# Central carbon metabolites in wild-type human CAL51 breast carcinoma cells

Unedited CAL51 cells, a human breast carcinoma line, were grown in high-glucose medium supplemented with pyruvate, glutamine and uridine, then pelleted and extracted for a targeted panel of glycolytic, pentose phosphate, citric acid cycle and nucleotide metabolites. These cells are the parental control for CRISPR knockouts of TANGO2. TANGO2 is a gene of poorly understood function whose loss in patients causes episodic rhabdomyolysis, cardiac arrhythmia and metabolic crises.

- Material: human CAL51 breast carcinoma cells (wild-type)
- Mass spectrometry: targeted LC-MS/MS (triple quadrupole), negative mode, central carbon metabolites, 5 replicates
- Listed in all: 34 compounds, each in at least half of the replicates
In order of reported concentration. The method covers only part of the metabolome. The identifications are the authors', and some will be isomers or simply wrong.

| rank | name |
| --- | --- |
| 1 | UDP-N-acetylglucosamine |
| 2 | ATP |
| 3 | Malic acid |
| 4 | Dihydroxyacetone phosphate |
| 5 | Fumaric acid |
| 6 | ADP |
| 7 | 3-Phosphoglyceric acid |
| 8 | Citric acid |
| 9 | NADH |
| 10 | UTP |
| 11 | UMP |
| 12 | AMP |
| 13 | Glycerol 3-phosphate |
| 14 | UDP |
| 15 | Phosphoenolpyruvic acid |
| 16 | UDP-glucuronic acid |
| 17 | Coenzyme A |
| 18 | GTP |
| 19 | Isocitric acid |
| 20 | NAD+ |
| 21 | Succinic acid |
| 22 | GMP |
| 23 | CTP |
| 24 | Sedoheptulose 7-phosphate |
| 25 | Glucose 6-phosphate |
| 26 | CMP |
| 27 | Glucose 1-phosphate |
| 28 | Fructose 6-phosphate |
| 29 | GDP |
| 30 | Fructose 1,6-bisphosphate |
| 31 | Ribose 5-phosphate |
| 32 | Xylulose 5-phosphate |
| 33 | Ribulose 5-phosphate |
| 34 | 2-Oxoglutaric acid |

UDP-N-acetylglucosamine, the donor for protein O-GlcNAcylation and glycan synthesis, tops the panel, followed by ATP and malate. ATP and cycle intermediates such as malate, fumarate and citrate rank high, while pentose phosphates and 2-oxoglutarate sit near the bottom. NADH is measured above NAD+, the reverse of the usual cellular ratio, which may reflect interconversion during extraction.